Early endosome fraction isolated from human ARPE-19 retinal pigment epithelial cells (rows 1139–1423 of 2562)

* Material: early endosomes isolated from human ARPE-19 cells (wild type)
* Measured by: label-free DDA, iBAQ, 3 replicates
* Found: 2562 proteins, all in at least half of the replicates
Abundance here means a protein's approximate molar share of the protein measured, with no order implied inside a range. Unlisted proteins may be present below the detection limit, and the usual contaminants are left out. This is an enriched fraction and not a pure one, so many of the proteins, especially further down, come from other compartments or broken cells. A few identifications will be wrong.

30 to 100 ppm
AP2-associated protein kinase 1 (AAK1): annotated in: cell membrane and membrane; ATP-binding cassette sub-family A member 2 (ABCA2): annotated in: endosome membrane and lysosome; ATP-binding cassette sub-family B member 6 (ABCB6): annotated in: cell membrane and mitochondrion; ATP-binding cassette sub-family D member 3 (ABCD3): annotated in: peroxisome; Acyl-CoA-binding domain-containing protein 5 (ACBD5): annotated in: peroxisome; Peroxisomal acyl-coenzyme A oxidase 1 (ACOX1): annotated in: peroxisome; Disintegrin and metalloproteinase domain-containing protein 15 (ADAM15): annotated in: endomembrane system and cell junction; Disintegrin and metalloproteinase domain-containing protein 17 (ADAM17): annotated in: cell membrane; Arf-GAP domain and FG repeat-containing protein 1 (AGFG1): annotated in: nucleus and cytoplasmic vesicle; S-adenosylhomocysteine hydrolase-like protein 1 (AHCYL1): annotated in: endoplasmic reticulum and cytoplasm; Protein AHNAK2 (AHNAK2): annotated in: nucleus; Retinaldehyde dehydrogenase 3 (ALDH1A3): annotated in: cytoplasm; Annexin A11 (ANXA11): annotated in: cytoplasm and melanosome; Annexin A4 (ANXA4): annotated in: zymogen granule membrane; Rho GDP-dissociation inhibitor 1 (ARHGDIA): annotated in: cytoplasm; Rho guanine nucleotide exchange factor 2 (ARHGEF2): annotated in: cytoplasm and cytoskeleton; ADP-ribosylation factor-like protein 15 (ARL15).
Actin-related protein 2/3 complex subunit 1A (ARPC1A): annotated in: cytoplasm and cytoskeleton; Beta-arrestin-1 (ARRB1): annotated in: cytoplasm and nucleus; Beta-arrestin-2 (ARRB2): annotated in: cytoplasm and nucleus; Arrestin domain-containing protein 1 (ARRDC1): annotated in: cell membrane; Endoplasmic reticulum transmembrane helix translocase (ATP13A1): annotated in: endoplasmic reticulum; ATP synthase peripheral stalk subunit b, mitochondrial (ATP5PB): annotated in: mitochondrion; V-type proton ATPase 116 kDa subunit a 2 (ATP6V0A2): annotated in: cell membrane and endosome membrane; All-trans retinoic acid-induced differentiation factor (ATRAID): annotated in: nucleus and cell membrane; Beta-1,4-galactosyltransferase 1 (B4GALT1): annotated in: Golgi and cell membrane; B-cell receptor-associated protein 29 (BCAP29): annotated in: endoplasmic reticulum; Bcl-2-like protein 12 (BCL2L12); Vesicle transport protein SEC20 (BNIP1): annotated in: endoplasmic reticulum and mitochondrion; BLOC-1-related complex subunit 7 (BORCS7): annotated in: lysosome; Butyrophilin subfamily 3 member A3 (BTN3A3): annotated in: cell membrane; UPF0729 protein C18orf32 (C18orf32): annotated in: endoplasmic reticulum and lipid droplet; C2 domain-containing protein 5 (C2CD5): annotated in: cytoplasmic vesicle membrane and cytoplasm; Calcyclin-binding protein (CACYBP): annotated in: nucleus and cytoplasm.
Soluble calcium-activated nucleotidase 1 (CANT1): annotated in: endoplasmic reticulum and Golgi; Calpain small subunit 1 (CAPNS1): annotated in: cytoplasm and cell membrane; Coiled-coil domain-containing protein 22 (CCDC22): annotated in: endosome and cytoplasm; Cerebral cavernous malformations 2 protein (CCM2): annotated in: cytoplasm; CD2-associated protein (CD2AP): annotated in: cytoplasm and cytoskeleton; Cdc42 effector protein 1 (CDC42EP1): annotated in: endomembrane system and cytoplasm; Phosphatidate cytidylyltransferase 2 (CDS2): annotated in: endoplasmic reticulum; Complement factor H (CFH): annotated in: secreted; Charged multivesicular body protein 1b (CHMP1B): annotated in: cytoplasm and cytosol; Charged multivesicular body protein 5 (CHMP5): annotated in: cytoplasm and cytosol; Carbohydrate sulfotransferase 14 (CHST14): annotated in: Golgi; Carbohydrate sulfotransferase 3 (CHST3): annotated in: Golgi; Chloride channel CLIC-like protein 1 (CLCC1): annotated in: endoplasmic reticulum; Claudin-11 (CLDN11): annotated in: cell junction and tight junction; Calmegin (CLGN): annotated in: endoplasmic reticulum; Chloride intracellular channel protein 1 (CLIC1): annotated in: nucleus and cytoplasm; Chloride intracellular channel protein 2 (CLIC2): annotated in: cytoplasm and membrane.
Chloride intracellular channel protein 6 (CLIC6): annotated in: cytoplasm and cell membrane; COMM domain-containing protein 2 (COMMD2): annotated in: cytoplasm; COMM domain-containing protein 5 (COMMD5): annotated in: cytoplasm and nucleus; COMM domain-containing protein 7 (COMMD7): annotated in: cytoplasmic vesicle; COMM domain-containing protein 9 (COMMD9): annotated in: nucleus and cytoplasmic vesicle; Coronin-1B (CORO1B): annotated in: cytoplasm and cytoskeleton; Cytochrome c oxidase subunit 6C (COX6C): annotated in: mitochondrion; Casein kinase I isoform gamma-3 (CSNK1G3): annotated in: cytoplasm; Carboxy-terminal domain RNA polymerase II polypeptide A small phosphatase 1 (CTDSP1): annotated in: nucleus; Dipeptidyl peptidase 1 (CTSC): annotated in: lysosome; Lysosomal membrane ascorbate-dependent ferrireductase CYB561A3 (CYB561A3): annotated in: late endosome membrane and lysosome; NADH-cytochrome b5 reductase 1 (CYB5R1): annotated in: membrane; Cytochrome b-245 chaperone 1 (CYBC1): annotated in: endoplasmic reticulum; Cytochrome P450 20A1 (CYP20A1): annotated in: membrane; CYFIP-related Rac1 interactor B (CYRIB): annotated in: membrane and mitochondrion; Cytohesin-3 (CYTH3): annotated in: cytoplasm and cytosol; DCN1-like protein 3 (DCUN1D3): annotated in: cell membrane and cytoplasm.
Epithelial discoidin domain-containing receptor 1 (DDR1): annotated in: cell membrane and secreted; Divergent protein kinase domain 1A (DIPK1A): annotated in: endoplasmic reticulum; Dickkopf-related protein 1 (DKK1): annotated in: secreted; Disks large homolog 3 (DLG3); DnaJ homolog subfamily B member 11 (DNAJB11): annotated in: endoplasmic reticulum; DnaJ homolog subfamily B member 12 (DNAJB12): annotated in: endoplasmic reticulum and nucleus; DnaJ homolog subfamily C member 3 (DNAJC3): annotated in: endoplasmic reticulum; Dihydropyrimidinase-related protein 2 (DPYSL2): annotated in: cytoplasm and cytosol; Destrin (DSTN); Endothelin-converting enzyme 1 (ECE1): annotated in: cell membrane; Elongation factor 1-gamma (EEF1G); Ephrin-B2 (EFNB2): annotated in: cell membrane and cell junction; EH domain-containing protein 2 (EHD2): annotated in: cell membrane and membrane; Eukaryotic translation initiation factor 2 subunit 3 (EIF2S3/EIF2S3B): annotated in: cytoplasm and cytosol; Eukaryotic initiation factor 4A-I (EIF4A1): annotated in: cytoplasm and perinuclear region; Eukaryotic translation initiation factor 5A-1 (EIF5A/EIF5A2/EIF5AL1): annotated in: cytoplasm and nucleus; ELMO domain-containing protein 2 (ELMOD2).
Very long chain fatty acid elongase 7 (ELOVL7): annotated in: endoplasmic reticulum; ER membrane protein complex subunit 1 (EMC1): annotated in: endoplasmic reticulum; ER membrane protein complex subunit 2 (EMC2): annotated in: endoplasmic reticulum; ER membrane protein complex subunit 4 (EMC4): annotated in: endoplasmic reticulum; Endoplasmic reticulum membrane protein complex subunit 7 (EMC7): annotated in: endoplasmic reticulum; Ephrin type-B receptor 2 (EPHB2): annotated in: cell membrane and cell projection; Ephrin type-B receptor 4 (EPHB4): annotated in: cell membrane; Epoxide hydrolase 4 (EPHX4): annotated in: membrane; Protein eva-1 homolog B (EVA1B): annotated in: membrane; Exocyst complex component 6B (EXOC6B); Fatty acid desaturase 3 (FADS3): annotated in: endoplasmic reticulum; FERM, ARHGEF and pleckstrin domain-containing protein 2 (FARP2); Protocadherin Fat 1 (FAT1): annotated in: cell membrane and nucleus; F-box/LRR-repeat protein 20 (FBXL20): annotated in: cytoplasm; IgG receptor FcRn large subunit p51 (FCGRT): annotated in: cell membrane and endosome membrane; Peptidyl-prolyl cis-trans isomerase FKBP10 (FKBP10): annotated in: endoplasmic reticulum; Peptidyl-prolyl cis-trans isomerase FKBP8 (FKBP8): annotated in: mitochondrion.
Ribitol 5-phosphate transferase FKRP (FKRP): annotated in: Golgi and secreted; Filamin-C (FLNC): annotated in: cytoplasm and membrane; FERM domain-containing protein 6 (FRMD6): annotated in: cytoplasm and cell membrane; RNA-binding protein FUS (FUS): annotated in: nucleus; Frizzled-1 (FZD1): annotated in: cell membrane; Polypeptide N-acetylgalactosaminyltransferase 13 (GALNT13): annotated in: Golgi; Growth arrest-specific protein 6 (GAS6): annotated in: secreted; Glioma pathogenesis-related protein 1 (GLIPR1): annotated in: membrane; Glycosylated lysosomal membrane protein (GLMP): annotated in: lysosome; N-acetylglucosamine-1-phosphotransferase subunits alpha/beta (GNPTAB): annotated in: Golgi; N-acetylglucosamine-1-phosphotransferase subunit gamma (GNPTG): annotated in: secreted and Golgi; Golgi phosphoprotein 3 (GOLPH3): annotated in: Golgi and mitochondrion; Aspartate aminotransferase, mitochondrial (GOT2): annotated in: mitochondrion and cell membrane; Protein GPR108 (GPR108): annotated in: Golgi; Integral membrane protein GPR180 (GPR180): annotated in: membrane; Probable glutathione peroxidase 8 (GPX8): annotated in: membrane; Histone H2AX (H2AX): annotated in: nucleus and chromosome.
Very-long-chain (3R)-3-hydroxyacyl-CoA dehydratase 2 (HACD2): annotated in: endoplasmic reticulum; Beta-hexosaminidase subunit alpha (HEXA): annotated in: lysosome; Adenosine 5'-monophosphoramidase HINT3 (HINT3): annotated in: cytoplasm and nucleus; High mobility group protein B1 (HMGB1/HMGB1P1): annotated in: nucleus and chromosome; 60 kDa heat shock protein, mitochondrial (HSPD1): annotated in: mitochondrion; 10 kDa heat shock protein, mitochondrial (HSPE1): annotated in: mitochondrion; Interleukin-1 receptor accessory protein (IL1RAP): annotated in: cell membrane and secreted; 2-hydroxyacyl-CoA lyase 2 (ILVBL): annotated in: endoplasmic reticulum; T-cell immunomodulatory protein (ITFG1): annotated in: secreted and membrane; Integrin alpha-4 (ITGA4): annotated in: membrane; Integrin beta-1-binding protein 1 (ITGB1BP1): annotated in: nucleus and cytoplasm; Integrin beta-3 (ITGB3): annotated in: cell membrane and cell projection; Junctophilin-2 (JPH2): annotated in: cell membrane and sarcoplasmic reticulum membrane; Histone-lysine N-methyltransferase 2C (KMT2C): annotated in: nucleus; Lysosomal-associated transmembrane protein 4A (LAPTM4A): annotated in: endomembrane system; LIM domain and actin-binding protein 1 (LIMA1): annotated in: cytoplasm and cell junction; Endoplasmic reticulum junction formation protein lunapark (LNPK): annotated in: endoplasmic reticulum.
Protein-lysine 6-oxidase (LOX): annotated in: secreted and extracellular space; Lysyl oxidase homolog 2 (LOXL2): annotated in: secreted and extracellular space; Leucine-rich melanocyte differentiation-associated protein (LRMDA); Putative RNA-binding protein Luc7-like 2 (LUC7L2): annotated in: nucleus and nucleoplasm; Luc7-like protein 3 (LUC7L3): annotated in: nucleus; Protein MANBAL (MANBAL): annotated in: membrane; Glycoprotein endo-alpha-1,2-mannosidase (MANEA): annotated in: Golgi; Microtubule-associated protein 4 (MAP4): annotated in: cytoplasm and cytoskeleton; Mitogen-activated protein kinase 1 (MAPK1): annotated in: cytoplasm and cytoskeleton; Serine/threonine-protein kinase MARK2 (MARK2): annotated in: cell membrane and cytoplasm; Lysosomal dipeptide transporter MFSD1 (MFSD1): annotated in: lysosome; Sodium-dependent glucose transporter 1 (MFSD4B): annotated in: apical cell membrane; Glutathione S-transferase 3, mitochondrial (MGST3): annotated in: mitochondrion; Transport and Golgi organization protein 1 homolog (MIA3): annotated in: endoplasmic reticulum; MHC class I polypeptide-related sequence A (MICA): annotated in: cell membrane and cytoplasm; Macrophage migration inhibitory factor (MIF): annotated in: secreted and cytoplasm; ER membrane protein complex subunit 5 (MMGT1): annotated in: endoplasmic reticulum and Golgi.
Matrix metalloproteinase-15 (MMP15): annotated in: membrane; Myosin phosphatase Rho-interacting protein (MPRIP): annotated in: cytoplasm and cytoskeleton; Myosin regulatory light polypeptide 9 (MYL9): annotated in: cytoplasm and cytoskeleton; Unconventional myosin-VI (MYO6): annotated in: Golgi and nucleus; N-acetylglucosamine-1-phosphodiester alpha-N-acetylglucosaminidase (NAGPA): annotated in: Golgi; Asparagine--tRNA ligase, cytoplasmic (NARS1): annotated in: cytoplasm; Probable N-acetyltransferase 14 (NAT14): annotated in: membrane; Bifunctional heparan sulfate N-deacetylase/N-sulfotransferase 1 (NDST1): annotated in: Golgi; Adaptin ear-binding coat-associated protein 2 (NECAP2): annotated in: cytoplasmic vesicle and clathrin-coated vesicle membrane; Na(+)/H(+) exchange regulatory cofactor NHE-RF2 (NHERF2): annotated in: endomembrane system and nucleus; NHS-like protein 3 (NHSL3); Protein Niban 1 (NIBAN1): annotated in: cytoplasm and membrane; BOS complex subunit NOMO3 (NOMO3/NOMO2): annotated in: endoplasmic reticulum; Carboxyl-terminal PDZ ligand of neuronal nitric oxide synthase protein (NOS1AP): annotated in: cell projection and filopodium; GTPase NRas (NRAS): annotated in: cell membrane and Golgi; Numb-like protein (NUMBL): annotated in: cytoplasm; OCIA domain-containing protein 2 (OCIAD2): annotated in: endosome and mitochondrion.
Oxysterol-binding protein-related protein 8 (OSBPL8): annotated in: endoplasmic reticulum and nucleus; P2X purinoceptor 4 (P2RX4): annotated in: cell membrane and lysosome; Prolyl 3-hydroxylase 1 (P3H1): annotated in: endoplasmic reticulum and secreted; Prolyl 4-hydroxylase subunit alpha-1 (P4HA1): annotated in: endoplasmic reticulum; Proliferation-associated protein 2G4 (PA2G4): annotated in: cytoplasm and nucleus; Proton-activated chloride channel (PACC1): annotated in: cell membrane; Bifunctional phosphoribosylaminoimidazole carboxylase/phosphoribosylaminoimidazole succinocarboxamide synthetase (PAICS); Serine/threonine-protein kinase PAK 4 (PAK4): annotated in: cytoplasm; PALM2-AKAP2 fusion protein (PALM2AKAP2): annotated in: apical cell membrane; Partitioning defective 6 homolog beta (PARD6B): annotated in: cytoplasm and cell membrane; Poly(rC)-binding protein 1 (PCBP1): annotated in: nucleus and cytoplasm; PDZ and LIM domain protein 7 (PDLIM7): annotated in: cytoplasm and cytoskeleton; Peroxisomal membrane protein 11B (PEX11B): annotated in: peroxisome; 6-phosphofructo-2-kinase/fructose-2,6-bisphosphatase 2 (PFKFB2); 6-phosphogluconate dehydrogenase, decarboxylating (PGD): annotated in: cytoplasm; Phosphatidylinositol 4-kinase alpha (PI4KA): annotated in: cytoplasm and cell membrane; Piezo-type mechanosensitive ion channel component 1 (PIEZO1): annotated in: endoplasmic reticulum and cell membrane.
GPI-anchor transamidase component PIGU (PIGU): annotated in: endoplasmic reticulum; Phosphatidylinositol 5-phosphate 4-kinase type-2 beta (PIP4K2B): annotated in: endoplasmic reticulum and cell membrane; Type 1 phosphatidylinositol 4,5-bisphosphate 4-phosphatase (PIP4P1): annotated in: late endosome membrane and lysosome; Phospholipase D1 (PLD1): annotated in: cytoplasm and perinuclear region; Multifunctional procollagen lysine hydroxylase and glycosyltransferase LH3 (PLOD3): annotated in: rough endoplasmic reticulum and endoplasmic reticulum; Phospholipid phosphatase 4 (PLPP4): annotated in: membrane; Plexin-B1 (PLXNB1): annotated in: cell membrane and secreted; Protein O-glucosyltransferase 3 (POGLUT3): annotated in: endoplasmic reticulum; NADPH--cytochrome P450 reductase (POR): annotated in: endoplasmic reticulum; Palmitoyl-protein thioesterase 1 (PPT1): annotated in: lysosome and secreted; Protein kinase C iota type (PRKCI): annotated in: cytoplasm and membrane; DNA-dependent protein kinase catalytic subunit (PRKDC): annotated in: nucleus and nucleolus; Proteasome subunit beta type-5 (PSMB5): annotated in: cytoplasm and nucleus; Tyrosine-protein phosphatase non-receptor type 1 (PTPN1): annotated in: endoplasmic reticulum; Tyrosine-protein phosphatase non-receptor type 9 (PTPN9): annotated in: cytoplasm; Receptor-type tyrosine-protein phosphatase alpha (PTPRA): annotated in: cell membrane and cell junction; Receptor-type tyrosine-protein phosphatase F (PTPRF): annotated in: membrane.
Glutaminyl-peptide cyclotransferase-like protein (QPCTL): annotated in: Golgi; Ras-related protein Rab-27B (RAB27B): annotated in: membrane and late endosome; Ras-related protein Rab-31 (RAB31): annotated in: Golgi and early endosome; Ras-related protein Rab-38 (RAB38): annotated in: cell membrane and melanosome; Ras-related protein Rab-4B (RAB4B): annotated in: cell membrane and early endosome membrane; Ras-related protein Rab-6C (RAB6C): annotated in: nucleus and cytoplasm; Ras-related C3 botulinum toxin substrate 3 (RAC3): annotated in: cytoplasm and endomembrane system; Ras-related protein Rap-2a (RAP2A): annotated in: midbody and cell projection; Receptor expression-enhancing protein 3 (REEP3): annotated in: endoplasmic reticulum; All-trans-retinol 13,14-reductase (RETSAT): annotated in: endoplasmic reticulum; Raftlin (RFTN1): annotated in: cell membrane and cytoplasm; Rho-related GTP-binding protein RhoF (RHOF): annotated in: cell membrane and cytoplasm; Rho-related GTP-binding protein RhoJ (RHOJ): annotated in: cell membrane; Rho-associated protein kinase 1 (ROCK1): annotated in: cytoplasm and cytoskeleton; RING finger and SPRY domain-containing protein 1 (RSPRY1): annotated in: secreted; RNA transcription, translation and transport factor protein (RTRAF): annotated in: nucleus and cytoplasm; Protein S100-A11 (S100A11): annotated in: cytoplasm and nucleus.
Lathosterol oxidase (SC5D): annotated in: endoplasmic reticulum; Scavenger receptor class B member 1 (SCARB1): annotated in: cell membrane and membrane; Syndecan-1 (SDC1): annotated in: membrane and secreted; Ethanolaminephosphotransferase 1 (SELENOI): annotated in: endoplasmic reticulum; Serpin B6 (SERPINB6): annotated in: cytoplasm; Plasminogen activator inhibitor 1 (SERPINE1): annotated in: secreted; Solute carrier family 15 member 4 (SLC15A4): annotated in: lysosome and endosome membrane; Thiamine transporter 1 (SLC19A2): annotated in: cell membrane; Sodium-dependent phosphate transporter 2 (SLC20A2): annotated in: cell membrane and apical cell membrane; Solute carrier family 22 member 3 (SLC22A3): annotated in: cell membrane and apical cell membrane; Solute carrier family 2, facilitated glucose transporter member 6 (SLC2A6): annotated in: lysosome; Zinc transporter 6 (SLC30A6): annotated in: Golgi; Acetyl-coenzyme A transporter 1 (SLC33A1): annotated in: endoplasmic reticulum; CMP-sialic acid transporter (SLC35A1): annotated in: Golgi; Sodium-coupled neutral amino acid transporter 7 (SLC38A7): annotated in: lysosome and cell projection; Choline transporter-like protein 1 (SLC44A1): annotated in: cell membrane and mitochondrion; Anion exchange protein (SLC4A7).
Sodium-dependent neutral amino acid transporter B(0)AT2 (SLC6A15): annotated in: membrane; Sodium/hydrogen exchanger 6 (SLC9A6): annotated in: endosome membrane and recycling endosome membrane; Kunitz-type protease inhibitor 2 (SPINT2): annotated in: cell membrane and cytoplasm; Beta-galactoside alpha-2,6-sialyltransferase 1 (ST6GAL1): annotated in: Golgi and secreted; Serine/threonine-protein kinase 16 (STK16): annotated in: cytoplasm and perinuclear region; Serine/threonine-protein kinase 24 (STK24): annotated in: cytoplasm and nucleus; STE20-related kinase adapter protein beta (STRADB): annotated in: nucleus and cytoplasm; Syntaxin-11 (STX11): annotated in: membrane and Golgi; Sulfotransferase 1C2 (SULT1C2): annotated in: cytoplasm and lysosome; Synaptogyrin-1 (SYNGR1): annotated in: cytoplasmic vesicle and secretory vesicle; E3 ubiquitin-protein ligase synoviolin (SYVN1): annotated in: endoplasmic reticulum; Serine/threonine-protein kinase TAO1 (TAOK1): annotated in: cytoplasm; TBC1 domain family member 10A (TBC1D10A): annotated in: cell projection and microvillus; TBC1 domain family member 10B (TBC1D10B): annotated in: cytoplasm and cell membrane; TBC1 domain family member 5 (TBC1D5): annotated in: endosome membrane and cytoplasmic vesicle; Transducin beta-like protein 2 (TBL2); Tissue factor pathway inhibitor 2 (TFPI2): annotated in: secreted.
Transforming growth factor beta-2 proprotein (TGFB2): annotated in: secreted and extracellular space; Thrombospondin-1 (THBS1): annotated in: secreted and cell surface; Transmembrane 7 superfamily member 3 (TM7SF3): annotated in: cell membrane; Transmembrane protein 104 (TMEM104): annotated in: membrane; Transmembrane protein 184C (TMEM184C): annotated in: membrane; Transmembrane protein 222 (TMEM222): annotated in: membrane and cell projection; Mechanosensitive cation channel TMEM63A (TMEM63A): annotated in: lysosome and early endosome membrane; Transmembrane protein 87B (TMEM87B): annotated in: Golgi; Tumor necrosis factor receptor superfamily member 12A (TNFRSF12A): annotated in: membrane; Tumor necrosis factor receptor superfamily member 14 (TNFRSF14): annotated in: cell membrane; Toll-interacting protein (TOLLIP): annotated in: cytoplasm and endosome; Torsin-4A (TOR4A): annotated in: membrane; Trophoblast glycoprotein (TPBG): annotated in: cell membrane; Tumor protein p63-regulated gene 1-like protein (TPRG1L): annotated in: cytoplasmic vesicle and secretory vesicle; Trafficking protein particle complex subunit 4 (TRAPPC4): annotated in: postsynaptic cell membrane and Golgi; Trafficking protein particle complex subunit 6B (TRAPPC6B): annotated in: Golgi and endoplasmic reticulum; TRIO and F-actin-binding protein (TRIOBP): annotated in: nucleus and cytoplasm.
Tumor susceptibility gene 101 protein (TSG101): annotated in: cytoplasm and early endosome membrane; Thioredoxin (TXN): annotated in: nucleus and cytoplasm; E3 UFM1-protein ligase 1 (UFL1): annotated in: endoplasmic reticulum and cytoplasm; Ceramide glucosyltransferase (UGCG): annotated in: Golgi; UDP-glucose:glycoprotein glucosyltransferase 1 (UGGT1): annotated in: endoplasmic reticulum; Vang-like protein 1 (VANGL1): annotated in: cell membrane; Transitional endoplasmic reticulum ATPase (VCP): annotated in: cytoplasm and cytosol; VPS35 endosomal protein-sorting factor-like (VPS35L): annotated in: membrane and endosome; WD repeat-containing protein 48 (WDR48): annotated in: nucleus and cytoplasm; Tyrosine--tRNA ligase, cytoplasmic (YARS1): annotated in: cytoplasm and nucleus; Palmitoyltransferase ZDHHC20 (ZDHHC20): annotated in: Golgi and cell membrane; Palmitoyltransferase ZDHHC3 (ZDHHC3): annotated in: Golgi; Zyxin (ZYX): annotated in: cytoplasm and cytoskeleton.